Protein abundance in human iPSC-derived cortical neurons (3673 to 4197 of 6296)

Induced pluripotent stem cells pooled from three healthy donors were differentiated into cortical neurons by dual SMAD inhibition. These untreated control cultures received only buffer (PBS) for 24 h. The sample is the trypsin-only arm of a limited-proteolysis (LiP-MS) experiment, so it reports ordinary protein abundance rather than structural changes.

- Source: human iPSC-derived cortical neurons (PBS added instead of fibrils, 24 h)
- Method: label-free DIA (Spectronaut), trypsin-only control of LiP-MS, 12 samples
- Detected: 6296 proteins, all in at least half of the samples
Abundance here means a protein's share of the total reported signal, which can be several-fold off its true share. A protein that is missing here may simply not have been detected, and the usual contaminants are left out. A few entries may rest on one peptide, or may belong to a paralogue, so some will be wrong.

gene name	name	abundance (ppm)
CHD1	Chromodomain-helicase-DNA-binding protein 1	16
SLC35B2	Adenosine 3'-phospho 5'-phosphosulfate transporter 1	16
NAPB	Beta-soluble NSF attachment protein	16
NMNAT1	Nicotinamide/nicotinic acid mononucleotide adenylyltransferase 1	16
ACOT9	Acyl-coenzyme A thioesterase 9, mitochondrial	16
DPCD	Protein DPCD	16
EHMT1	Histone-lysine N-methyltransferase EHMT1	16
EMC6	ER membrane protein complex subunit 6	16
CACFD1	Calcium channel flower homolog	16
MIX23	Protein MIX23	16
NDUFB3	NADH dehydrogenase [ubiquinone] 1 beta subcomplex subunit 3	16
STIM2	Stromal interaction molecule 2	16
ERGIC3	Endoplasmic reticulum-Golgi intermediate compartment protein 3	16
KDM3A	Lysine-specific demethylase 3A	16
ISCA2	Iron-sulfur cluster assembly 2 homolog, mitochondrial	16
PITPNM1	Membrane-associated phosphatidylinositol transfer protein 1	16
SMIM15	Small integral membrane protein 15	16
GALNT1	Polypeptide N-acetylgalactosaminyltransferase 1	16
ABI1	Abl interactor 1	16
SP2	Transcription factor Sp2	16
PIP4P1	Type 1 phosphatidylinositol 4,5-bisphosphate 4-phosphatase	16
MANBAL	Protein MANBAL	16
PJA1	E3 ubiquitin-protein ligase Praja-1	16
TSPAN13	Tetraspanin-13	16
AKAP17A	A-kinase anchor protein 17A	16
NCAPH	Condensin complex subunit 2	15
MFGE8	Lactadherin	15
GPN2	GPN-loop GTPase 2	15
NAA40	N-alpha-acetyltransferase 40	15
PDHX	Pyruvate dehydrogenase protein X component, mitochondrial	15
SORT1	Sortilin	15
KDM5B	Lysine-specific demethylase 5B	15
MRPL21	Large ribosomal subunit protein bL21m	15
MAPKAPK2	MAP kinase-activated protein kinase 2	15
NUFIP2	FMR1-interacting protein NUFIP2	15
RPAP1	RNA polymerase II-associated protein 1	15
ZMIZ1	Zinc finger MIZ domain-containing protein 1	15
RAB17	Ras-related protein Rab-17	15
TSR2	Pre-rRNA-processing protein TSR2 homolog	15
EPB41L5	Band 4.1-like protein 5	15
RPE	Ribulose-phosphate 3-epimerase	15
CHP1	Calcineurin B homologous protein 1	15
STMN3	Stathmin-3	15
PCBD2	Pterin-4-alpha-carbinolamine dehydratase 2	15
PWP2	Periodic tryptophan protein 2 homolog	15
MOB3A	MOB kinase activator 3A	15
MAX	Protein max	15
RBM4B	RNA-binding protein 4B	15
KIF15	Kinesin-like protein KIF15	15
FTL	Ferritin light chain	15
ALG9	Alpha-1,2-mannosyltransferase ALG9	15
WNK2	Serine/threonine-protein kinase WNK2	15
ISLR2	Immunoglobulin superfamily containing leucine-rich repeat protein 2	15
KAT8	Histone acetyltransferase KAT8	15
RAB9B	Ras-related protein Rab-9B	15
SNTB2	Beta-2-syntrophin	15
TMEM132C	Transmembrane protein 132C	15
TMEM231	Transmembrane protein 231	15
GOLGA7	Golgin subfamily A member 7	15
ATG7	Ubiquitin-like modifier-activating enzyme ATG7	15
MAU2	MAU2 chromatid cohesion factor homolog	15
AURKAIP1	Small ribosomal subunit protein mS38	15
IFIT5	Interferon-induced protein with tetratricopeptide repeats 5	15
CHMP4A	Charged multivesicular body protein 4a	15
FAM120C	Constitutive coactivator of PPAR-gamma-like protein 2	15
ARFGAP3	ADP-ribosylation factor GTPase-activating protein 3	15
NME3	Nucleoside diphosphate kinase 3	15
MED17	Mediator of RNA polymerase II transcription subunit 17	15
KAT6A	Histone acetyltransferase KAT6A	15
BRI3BP	BRI3-binding protein	15
MED1	Mediator of RNA polymerase II transcription subunit 1	15
MLF2	Myeloid leukemia factor 2	15
RABGEF1	Rab5 GDP/GTP exchange factor	15
TUBB8	Tubulin beta-8 chain	15
SEMA4F	Semaphorin-4F	15
AGO2	Protein argonaute-2	15
ELP5	Elongator complex protein 5	15
RCOR1	REST corepressor 1	15
PSMG4	Proteasome assembly chaperone 4	15
GSTZ1	Maleylacetoacetate isomerase	15
CFAP298	Cilia- and flagella-associated protein 298	15
ARK2N	Protein ARK2N	15
RTN4RL2	Reticulon-4 receptor-like 2	15
EPHB4	Ephrin type-B receptor 4	15
COMMD1	COMM domain-containing protein 1	15
SDC1	Syndecan-1	15
URM1	Ubiquitin-related modifier 1	15
PAXBP1	PAX3- and PAX7-binding protein 1	15
JAGN1	Protein jagunal homolog 1	15
INPPL1	Phosphatidylinositol 3,4,5-trisphosphate 5-phosphatase 2	15
ARB2A	Cotranscriptional regulator ARB2A	15
ASL	Argininosuccinate lyase	15
VPS72	Vacuolar protein sorting-associated protein 72 homolog	15
LEO1	RNA polymerase-associated protein LEO1	15
FAM171A2	Protein FAM171A2	15
MAD1L1	Mitotic spindle assembly checkpoint protein MAD1	15
PPP4R2	Serine/threonine-protein phosphatase 4 regulatory subunit 2	15
SIRT2	NAD-dependent protein deacetylase sirtuin-2	15
SCAMP1	Secretory carrier-associated membrane protein 1	15
ZNF280C	Zinc finger protein 280C	15
ATRAID	All-trans retinoic acid-induced differentiation factor	15
DNAJC17	DnaJ homolog subfamily C member 17	15
ZCCHC17	Zinc finger CCHC domain-containing protein 17	15
PI4K2A	Phosphatidylinositol 4-kinase type 2-alpha	15
MTMR9	Myotubularin-related protein 9	15
PDE1A	Dual specificity calcium/calmodulin-dependent 3',5'-cyclic nucleotide phosphodiesterase 1A	15
TMED5	Transmembrane emp24 domain-containing protein 5	15
THAP11	THAP domain-containing protein 11	15
SLC1A3	Excitatory amino acid transporter 1	15
EXOC7	Exocyst complex component 7	15
CNRIP1	CB1 cannabinoid receptor-interacting protein 1	15
ARID2	AT-rich interactive domain-containing protein 2	15
DHODH	Dihydroorotate dehydrogenase (quinone), mitochondrial	15
CROT	Peroxisomal carnitine O-octanoyltransferase	15
ELMOD2	ELMO domain-containing protein 2	15
PARP2	Poly [ADP-ribose] polymerase 2	15
BAD	Bcl2-associated agonist of cell death	15
REPS1	RalBP1-associated Eps domain-containing protein 1	15
PVR	Poliovirus receptor	15
TRAPPC5	Trafficking protein particle complex subunit 5	15
WIPI2	WD repeat domain phosphoinositide-interacting protein 2	15
CIAO3	Cytosolic iron-sulfur assembly component 3	15
THNSL1	Threonine synthase-like 1	15
PTDSS1	Phosphatidylserine synthase 1	15
PPP2R5B	Serine/threonine-protein phosphatase 2A 56 kDa regulatory subunit beta isoform	15
HCCS	Holocytochrome c-type synthase	15
CDKN1B	Cyclin-dependent kinase inhibitor 1B	15
UBE2A	Ubiquitin-conjugating enzyme E2 A	15
BMS1	Ribosome biogenesis protein BMS1 homolog	15
SMAP2	Stromal membrane-associated protein 2	15
MAP3K7	Mitogen-activated protein kinase kinase kinase 7	15
PCBD1	Pterin-4-alpha-carbinolamine dehydratase	15
NSMCE4A	Non-structural maintenance of chromosomes element 4 homolog A	15
TBC1D17	TBC1 domain family member 17	15
CCDC167	Coiled-coil domain-containing protein 167	14
EMC3	ER membrane protein complex subunit 3	14
ERI1	3'-5' exoribonuclease 1	14
ABCF3	ATP-binding cassette sub-family F member 3	14
TXNDC9	Thioredoxin domain-containing protein 9	14
ODF2	Outer dense fiber protein 2	14
FAM107B	Protein FAM107B	14
RBBP6	E3 ubiquitin-protein ligase RBBP6	14
UBE2S	Ubiquitin-conjugating enzyme E2 S	14
FAM168A	Protein FAM168A	14
GPRIN1	G protein-regulated inducer of neurite outgrowth 1	14
LY6H	Lymphocyte antigen 6H	14
MRPL18	Large ribosomal subunit protein uL18m	14
OS9	Protein OS-9	14
PATZ1	POZ-, AT hook-, and zinc finger-containing protein 1	14
SERPINE2	Glia-derived nexin	14
PIP4K2C	Phosphatidylinositol 5-phosphate 4-kinase type-2 gamma	14
SORBS2	Sorbin and SH3 domain-containing protein 2	14
BCL2L1	Bcl-2-like protein 1	14
NOL4L	Nucleolar protein 4-like	14
PPM1F	Protein phosphatase 1F	14
RALGAPB	Ral GTPase-activating protein subunit beta	14
PELO	Protein pelota homolog	14
RABGGTB	Geranylgeranyl transferase type-2 subunit beta	14
TCEAL4	Transcription elongation factor A protein-like 4	14
DPY19L3	Protein C-mannosyl-transferase DPY19L3	14
RPS6KB1	Ribosomal protein S6 kinase beta-1	14
PKIA	cAMP-dependent protein kinase inhibitor alpha	14
TACO1	Translational activator of cytochrome c oxidase 1	14
DENND10	DENN domain-containing protein 10	14
WASF1	Actin-binding protein WASF1	14
DUSP12	Dual specificity protein phosphatase 12	14
PASK	PAS domain-containing serine/threonine-protein kinase	14
LRRC41	Leucine-rich repeat-containing protein 41	14
SBF1	Myotubularin-related protein 5	14
ARHGEF6	Rho guanine nucleotide exchange factor 6	14
PDLIM7	PDZ and LIM domain protein 7	14
MLH1	DNA mismatch repair protein Mlh1	14
DHX29	ATP-dependent RNA helicase DHX29	14
MORF4L1	Mortality factor 4-like protein 1	14
YME1L1	ATP-dependent zinc metalloprotease YME1L1	14
NT5C3A	Cytosolic 5'-nucleotidase 3A	14
VPS33B	Vacuolar protein sorting-associated protein 33B	14
C19orf12	Protein C19orf12	14
MRPS14	Small ribosomal subunit protein uS14m	14
TMEM123	Porimin	14
TBC1D5	TBC1 domain family member 5	14
GAMT	Guanidinoacetate N-methyltransferase	14
NOTCH3	Neurogenic locus notch homolog protein 3	14
NDUFAF1	Complex I intermediate-associated protein 30, mitochondrial	14
SEPTIN8	Septin-8	14
MORC2	ATPase MORC2	14
CERS2	Ceramide synthase 2	14
SUN1	SUN domain-containing protein 1	14
COL6A1	Collagen alpha-1(VI) chain	14
TMEM41B	Transmembrane protein 41B	14
IVNS1ABP	Influenza virus NS1A-binding protein	14
SMC6	Structural maintenance of chromosomes protein 6	14
PHC3	Polyhomeotic-like protein 3	14
SLC2A3/SLC2A14	Solute carrier family 2, facilitated glucose transporter member 3	14
TATDN1	Deoxyribonuclease TATDN1	14
RALGAPA1	Ral GTPase-activating protein subunit alpha-1	14
SBNO1	Protein strawberry notch homolog 1	14
CASTOR2	Cytosolic arginine sensor for mTORC1 subunit 2	14
AKT1S1	Proline-rich AKT1 substrate 1	14
PRXL2B	Prostamide/prostaglandin F synthase	14
LIMA1	LIM domain and actin-binding protein 1	14
ABHD11	sn-1-specific diacylglycerol lipase ABHD11	14
ABTB2	Ankyrin repeat and BTB/POZ domain-containing protein 2	14
MAIP1	m-AAA protease-interacting protein 1, mitochondrial	14
TMEM263	Transmembrane protein 263	14
SDHAF4	Succinate dehydrogenase assembly factor 4, mitochondrial	14
NRP1	Neuropilin-1	14
TPM2	Tropomyosin beta chain	14
CEMIP2	Cell surface hyaluronidase CEMIP2	14
CAB39L	Calcium-binding protein 39-like	14
TRMT1	tRNA (guanine(26)-N(2))-dimethyltransferase	14
LIG1	DNA ligase 1	14
ZNF346	Zinc finger protein 346	14
NFATC2IP	NFATC2-interacting protein	14
FGF13	Fibroblast growth factor 13	14
NABP1/NABP2	SOSS complex subunit B2	14
NAA80	N-alpha-acetyltransferase 80	14
TMED3	Transmembrane emp24 domain-containing protein 3	14
MOV10	Helicase MOV-10	14
PPWD1	Peptidylprolyl isomerase domain and WD repeat-containing protein 1	14
BNIP1	Vesicle transport protein SEC20	14
TRMT61A	tRNA (adenine(58)-N(1))-methyltransferase catalytic subunit TRMT61A	14
ARL5B	ADP-ribosylation factor-like protein 5B	14
CTDSPL2	CTD small phosphatase-like protein 2	14
NSD2	Histone-lysine N-methyltransferase NSD2	14
MAVS	Mitochondrial antiviral-signaling protein	14
TPPP3	Tubulin polymerization-promoting protein family member 3	14
PTGES2	Prostaglandin E synthase 2	14
GUSB	Beta-glucuronidase	14
RIC8B	Chaperone Ric-8B	14
DIMT1	Dimethyladenosine transferase	14
TMOD2	Tropomodulin-2	14
LEMD3	Inner nuclear membrane protein Man1	14
RBSN	Rabenosyn-5	14
DNAJC13	DnaJ homolog subfamily C member 13	14
CDC123	Translation initiation factor eIF2 assembly protein	14
GCDH	Glutaryl-CoA dehydrogenase, mitochondrial	14
DDX19B	ATP-dependent RNA helicase DDX19B	14
CTTNBP2NL	CTTNBP2 N-terminal-like protein	14
PDCL	Phosducin-like protein	14
SNX17	Sorting nexin-17	14
AGA	N(4)-(beta-N-acetylglucosaminyl)-L-asparaginase	14
GNG10	Guanine nucleotide-binding protein G(I)/G(S)/G(O) subunit gamma-10	14
ACYP2	Acylphosphatase-2	14
WDR36	WD repeat-containing protein 36	14
HGH1	Protein HGH1 homolog	14
MYO9B	Unconventional myosin-IXb	14
PPP3CA	Protein phosphatase 3 catalytic subunit alpha	14
HECA	Headcase protein homolog	14
IPO11	Importin-11	14
CMIP	C-Maf-inducing protein	14
DTX3	Probable E3 ubiquitin-protein ligase DTX3	13
HECTD4	Probable E3 ubiquitin-protein ligase HECTD4	13
MRPS2	Small ribosomal subunit protein uS2m	13
MRPL15	Large ribosomal subunit protein uL15m	13
KAT7	Histone acetyltransferase KAT7	13
YRDC	Threonylcarbamoyl-AMP synthase	13
GINS3	DNA replication complex GINS protein PSF3	13
ALG1	Chitobiosyldiphosphodolichol beta-mannosyltransferase	13
MLLT11	Protein AF1q	13
DLG5	Disks large homolog 5	13
KALRN	Kalirin	13
DCAF8	DDB1- and CUL4-associated factor 8	13
UTP4	U3 small nucleolar RNA-associated protein 4 homolog	13
MAN2A2	Alpha-mannosidase 2x	13
CREG1	Protein CREG1	13
PRPF39	Pre-mRNA-processing factor 39	13
PNMA2	Paraneoplastic antigen Ma2	13
TAOK1	Serine/threonine-protein kinase TAO1	13
RAB39B	Ras-related protein Rab-39B	13
CARS2	Probable cysteine--tRNA ligase, mitochondrial	13
CHD2	Chromodomain-helicase-DNA-binding protein 2	13
EMILIN2	EMILIN-2	13
MRPL54	Large ribosomal subunit protein mL54	13
CUL4A	Cullin-4A	13
MPDZ	Multiple PDZ domain protein	13
ARIH2	E3 ubiquitin-protein ligase ARIH2	13
UAP1	UDP-N-acetylhexosamine pyrophosphorylase	13
SFRP2	Secreted frizzled-related protein 2	13
CAMK1D	Calcium/calmodulin-dependent protein kinase type 1D	13
DOCK1	Dedicator of cytokinesis protein 1	13
SEC22A	Vesicle-trafficking protein SEC22a	13
EXT2	Exostosin-2	13
ANAPC2	Anaphase-promoting complex subunit 2	13
CPXM1	Probable carboxypeptidase X1	13
ASAP2	Arf-GAP with SH3 domain, ANK repeat and PH domain-containing protein 2	13
NFS1	Cysteine desulfurase	13
TOR1A	Torsin-1A	13
CCDC22	Coiled-coil domain-containing protein 22	13
L3MBTL3	Lethal(3)malignant brain tumor-like protein 3	13
PXDN	Peroxidasin homolog	13
YIPF3	Protein YIPF3	13
INTS3	Integrator complex subunit 3	13
OTUD6B	Deubiquitinase OTUD6B	13
NLGN1	Neuroligin-1	13
MED4	Mediator of RNA polymerase II transcription subunit 4	13
CTDP1	RNA polymerase II subunit A C-terminal domain phosphatase	13
CUEDC2	CUE domain-containing protein 2	13
TXNIP	Thioredoxin-interacting protein	13
PPHLN1	Periphilin-1	13
GDPD2	Glycerophosphoinositol inositolphosphodiesterase GDPD2	13
UBE2H	Ubiquitin-conjugating enzyme E2 H	13
FOXRED1	FAD-dependent oxidoreductase domain-containing protein 1	13
TP53RK	EKC/KEOPS complex subunit TP53RK	13
GPKOW	G-patch domain and KOW motifs-containing protein	13
CBLL1	E3 ubiquitin-protein ligase Hakai	13
SUGP1	SURP and G-patch domain-containing protein 1	13
POLR2L	DNA-directed RNA polymerases I, II, and III subunit RPABC5	13
SFT2D3	Vesicle transport protein SFT2C	13
MT2A/MT1G/MT1X	Metallothionein-2	13
ATL2	Atlastin-2	13
EEFSEC	Selenocysteine-specific elongation factor	13
CHCHD1	Small ribosomal subunit protein mS37	13
CELSR3	Cadherin EGF LAG seven-pass G-type receptor 3	13
CDC40	Pre-mRNA-processing factor 17	13
STX5	Syntaxin-5	13
SCAF1	Splicing factor, arginine/serine-rich 19	13
NPC1	NPC intracellular cholesterol transporter 1	13
CELF6	CUGBP Elav-like family member 6	13
SZRD1	SUZ RNA-binding domain-containing	13
PPP2R2D	Serine/threonine-protein phosphatase 2A 55 kDa regulatory subunit B delta isoform	13
COX20	Cytochrome c oxidase assembly protein COX20, mitochondrial	13
GTF2B	Transcription initiation factor IIB	13
EMC8	ER membrane protein complex subunit 8	13
WDR3	WD repeat-containing protein 3	13
MRPS22	Small ribosomal subunit protein mS22	13
WAPL	Wings apart-like protein homolog	13
BRAT1	Integrator complex assembly factor BRAT1	13
FBN2	Fibrillin-2	13
FLAD1	FAD synthase	13
RRP7A	Ribosomal RNA-processing protein 7 homolog A	13
DHRS7B	Dehydrogenase/reductase SDR family member 7B	13
CAMLG	Guided entry of tail-anchored proteins factor CAMLG	13
LARP4B	La-related protein 4B	13
ABCB7	Iron-sulfur clusters transporter ABCB7, mitochondrial	13
SPATS2L	SPATS2-like protein	13
RNGTT	mRNA-capping enzyme	13
DNASE2	Deoxyribonuclease-2-alpha	13
MKRN2	E3 ubiquitin-protein ligase makorin-2	13
CCDC86	Coiled-coil domain-containing protein 86	13
TEX264	Testis-expressed protein 264	13
ADI1	Acireductone dioxygenase	13
RNF185	E3 ubiquitin-protein ligase RNF185	13
MAPK8	Mitogen-activated protein kinase 8	13
ITM2C	Integral membrane protein 2C	13
BUD13	BUD13 homolog	13
FUT8	Alpha-(1,6)-fucosyltransferase	13
SELENOW	Selenoprotein W	13
SIRT6	NAD-dependent protein deacylase sirtuin-6	13
KGD4	Alpha-ketoglutarate dehydrogenase component 4	13
CLIP1	CAP-Gly domain-containing linker protein 1	13
REEP2	Receptor expression-enhancing protein 2	13
NTRK2	BDNF/NT-3 growth factors receptor	13
DENND1A	DENN domain-containing protein 1A	13
GSTK1	Glutathione S-transferase kappa 1	13
LIG4	DNA ligase 4	13
CKMT1A	Creatine kinase U-type, mitochondrial	13
EML1	Echinoderm microtubule-associated protein-like 1	13
TBR1	T-box brain protein 1	13
KIF22	Kinesin-like protein KIF22	13
SLC7A1	High affinity cationic amino acid transporter 1	13
RFX4	Transcription factor RFX4	13
LRRC8A	Volume-regulated anion channel subunit LRRC8A	13
DMTN	Dematin	13
CBR4	3-oxoacyl-[acyl-carrier-protein] reductase	13
PHF21A	PHD finger protein 21A	13
HAX1	HCLS1-associated protein X-1	13
FNTB	Protein farnesyltransferase subunit beta	13
FAM114A2	Protein FAM114A2	13
GNG7	Guanine nucleotide-binding protein G(I)/G(S)/G(O) subunit gamma-7	12
NOS1AP	Carboxyl-terminal PDZ ligand of neuronal nitric oxide synthase protein	12
QTRT2	Queuine tRNA-ribosyltransferase accessory subunit 2	12
ITGA2	Integrin alpha-2	12
MTFP1	Mitochondrial fission process protein 1	12
MED16	Mediator of RNA polymerase II transcription subunit 16	12
MSMO1	Methylsterol monooxygenase 1	12
MRPL13	Large ribosomal subunit protein uL13m	12
COMMD5	COMM domain-containing protein 5	12
OBI1	ORC ubiquitin ligase 1	12
CTIF	CBP80/20-dependent translation initiation factor	12
TBC1D23	TBC1 domain family member 23	12
RNF40	E3 ubiquitin-protein ligase BRE1B	12
GPT2	Alanine aminotransferase 2	12
SRBD1	S1 RNA-binding domain-containing protein 1	12
ATF7IP	Activating transcription factor 7-interacting protein 1	12
DGLUCY	D-glutamate cyclase, mitochondrial	12
ATL3	Atlastin-3	12
STK24	Serine/threonine-protein kinase 24	12
Q6ZSR9	Uncharacterized protein FLJ45252	12
VPS37B	Vacuolar protein sorting-associated protein 37B	12
CA8	Carbonic anhydrase-related protein	12
CLN5	Bis(monoacylglycero)phosphate synthase CLN5	12
THOC5	THO complex subunit 5	12
CPPED1	Serine/threonine-protein phosphatase CPPED1	12
GON7	EKC/KEOPS complex subunit GON7	12
PIH1D1	PIH1 domain-containing protein 1	12
TUBGCP3	Gamma-tubulin complex component 3	12
FYN	Tyrosine-protein kinase Fyn	12
NEK7	Serine/threonine-protein kinase Nek7	12
CPS1	Carbamoyl-phosphate synthase [ammonia], mitochondrial	12
LGALSL	Galectin-related protein	12
GOLIM4	Golgi integral membrane protein 4	12
P3H3	Prolyl 3-hydroxylase 3	12
PPFIA1	Liprin-alpha-1	12
CCDC117	Coiled-coil domain-containing protein 117	12
RGMA	Repulsive guidance molecule A	12
RBM6	RNA-binding protein 6	12
DKK3	Dickkopf-related protein 3	12
QPCTL	Glutaminyl-peptide cyclotransferase-like protein	12
POLR2I	DNA-directed RNA polymerase II subunit RPB9	12
PPM1L	Protein phosphatase 1L	12
PRKAA2	5'-AMP-activated protein kinase catalytic subunit alpha-2	12
TRAFD1	TRAF-type zinc finger domain-containing protein 1	12
MOCS3	Adenylyltransferase and sulfurtransferase MOCS3	12
CLPX	ATP-dependent clpX-like chaperone, mitochondrial	12
ERLEC1	Endoplasmic reticulum lectin 1	12
CCDC97	Coiled-coil domain-containing protein 97	12
CLPTM1L	Lipid scramblase CLPTM1L	12
SURF1	Surfeit locus protein 1	12
METTL1	tRNA (guanine-N(7)-)-methyltransferase	12
SHOC2	Leucine-rich repeat protein SHOC-2	12
TMTC4	Protein O-mannosyl-transferase TMTC4	12
SLC30A9	Proton-coupled zinc antiporter SLC30A9, mitochondrial	12
DERPC	Decreased expression in renal and prostate cancer protein	12
VEZF1	Vascular endothelial zinc finger 1	12
NECAP2	Adaptin ear-binding coat-associated protein 2	12
TAF9B	Transcription initiation factor TFIID subunit 9B	12
CELSR1	Cadherin EGF LAG seven-pass G-type receptor 1	12
SYP	Synaptophysin	12
VPS50	Syndetin	12
RAB31	Ras-related protein Rab-31	12
TIMM17B	Mitochondrial import inner membrane translocase subunit Tim17-B	12
SLC35E1	Solute carrier family 35 member E1	12
FOCAD	Focadhesin	12
UBAP1	Ubiquitin-associated protein 1	12
MRPL45	Large ribosomal subunit protein mL45	12
GOLT1B	Vesicle transport protein GOT1B	12
GSKIP	GSK3B-interacting protein	12
CBX8	Chromobox protein homolog 8	12
DDX20	Probable ATP-dependent RNA helicase DDX20	12
MED22	Mediator of RNA polymerase II transcription subunit 22	12
POLR2M	DNA-directed RNA polymerase II subunit GRINL1A, isoforms 4/5	12
TSSC4	U5 small nuclear ribonucleoprotein TSSC4	12
PANX1	Pannexin-1	12
CWC22	Pre-mRNA-splicing factor CWC22 homolog	12
NUSAP1	Nucleolar and spindle-associated protein 1	12
TRAPPC2/TRAPPC2B	Trafficking protein particle complex subunit 2	12
CDIPT	CDP-diacylglycerol--inositol 3-phosphatidyltransferase	12
GPALPP1	GPALPP motifs-containing protein 1	12
GREM2	Gremlin-2	12
PUDP	Pseudouridine-5'-phosphatase	12
ADGRL3	Adhesion G protein-coupled receptor L3	12
PAK1IP1	p21-activated protein kinase-interacting protein 1	12
BCS1L	Mitochondrial chaperone BCS1	12
SORBS3	Vinexin	12
CAMKV	CaM kinase-like vesicle-associated protein	12
PRRT2	Proline-rich transmembrane protein 2	12
MRPL2	Large ribosomal subunit protein uL2m	12
KLHL42	Kelch-like protein 42	12
METTL26	Methyltransferase-like 26	12
COG6	Conserved oligomeric Golgi complex subunit 6	12
SQSTM1	Sequestosome-1	12
FBXO2	F-box only protein 2	12
PLXNA3	Plexin-A3	12
UBR3	E3 ubiquitin-protein ligase UBR3	12
VTI1B	Vesicle transport through interaction with t-SNAREs homolog 1B	12
SDR39U1	Epimerase family protein SDR39U1	12
ARMCX2	Armadillo repeat-containing X-linked protein 2	12
FAM120B	Constitutive coactivator of peroxisome proliferator-activated receptor gamma	12
SESTD1	SEC14 domain and spectrin repeat-containing protein 1	12
OGFR	Opioid growth factor receptor	12
APPL2	DCC-interacting protein 13-beta	12
DPAGT1	UDP-N-acetylglucosamine--dolichyl-phosphate N-acetylglucosaminephosphotransferase	12
VPS36	Vacuolar protein-sorting-associated protein 36	12
PXN	Paxillin	12
USF1	Upstream stimulatory factor 1	12
MDP1	Magnesium-dependent phosphatase 1	12
MRPS7	Small ribosomal subunit protein uS7m	12
MRPL47	Large ribosomal subunit protein uL29m	12
RAB11FIP1	Rab11 family-interacting protein 1	12
CELF4	CUGBP Elav-like family member 4	12
NAP1L5	Nucleosome assembly protein 1-like 5	12
MED12	Mediator of RNA polymerase II transcription subunit 12	12
CLCN6	H(+)/Cl(-) exchange transporter 6	12
ARHGEF1	Rho guanine nucleotide exchange factor 1	12
DCP1A	mRNA-decapping enzyme 1A	12
CEND1	Cell cycle exit and neuronal differentiation protein 1	12
CCDC184	Coiled-coil domain-containing protein 184	12
WDR55	WD repeat-containing protein 55	12
COA3	Cytochrome c oxidase assembly factor 3 homolog, mitochondrial	12
SPAG7	Sperm-associated antigen 7	12
FBLN1	Fibulin-1	12
SMC5	Structural maintenance of chromosomes protein 5	12
TLE4	Transducin-like enhancer protein 4	12
MRPL39	Large ribosomal subunit protein mL39	12
PDLIM1	PDZ and LIM domain protein 1	12
ZNRD2	Protein ZNRD2	12
PPP6R2	Serine/threonine-protein phosphatase 6 regulatory subunit 2	12
PARG	Poly(ADP-ribose) glycohydrolase	12
C1D	Nuclear nucleic acid-binding protein C1D	12
BPHL	Serine hydrolase BPHL	12
BBS1	BBSome complex member BBS1	12
RSBN1	Lysine-specific demethylase 9	11
SPTLC2	Serine palmitoyltransferase 2	11
UBE2L6	Ubiquitin/ISG15-conjugating enzyme E2 L6	11
YIPF5	Protein YIPF5	11
FAM234A	Protein FAM234A	11
PROM1	Prominin-1	11
TMEM201	Transmembrane protein 201	11
ASCC3	Activating signal cointegrator 1 complex subunit 3	11
AVEN	Cell death regulator Aven	11
TMEM132A	Transmembrane protein 132A	11
SV2A	Synaptic vesicle glycoprotein 2A	11
BRSK1	Serine/threonine-protein kinase BRSK1	11
YJU2	Splicing factor YJU2	11
UPF2	Regulator of nonsense transcripts 2	11
AGAP1	Arf-GAP with GTPase, ANK repeat and PH domain-containing protein 1	11
STX6	Syntaxin-6	11
PHAX	Phosphorylated adapter RNA export protein	11
PIGU	GPI-anchor transamidase component PIGU	11
HTT	Huntingtin	11
PDLIM3	PDZ and LIM domain protein 3	11
PYGL	Glycogen phosphorylase, liver form	11
YTHDF1	YTH domain-containing family protein 1	11
DDA1	DET1- and DDB1-associated protein 1	11